# fliM (Flagellar motor switch protein FliM), Bacillus subtilis

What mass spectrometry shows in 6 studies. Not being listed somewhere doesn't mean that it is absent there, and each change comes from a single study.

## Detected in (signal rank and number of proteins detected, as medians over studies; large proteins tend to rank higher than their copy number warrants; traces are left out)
  pellicle biofilm | no. 890 of 2500 (1 study)
  cultured cells | no. 870 of 1700 (5 studies, 390 to 970)

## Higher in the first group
  transition phase vs late exponential phase, wild type — Bacillus subtilis 168 cells grown in LB — 1.8× (n=4)

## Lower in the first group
  20 h vs 8 h of biofilm growth — pellicle biofilm of Bacillus subtilis NCIB 3610 — 2.8× (n=3)
  32 h vs 8 h of biofilm growth — pellicle biofilm of Bacillus subtilis NCIB 3610 — 2.9× (n=3)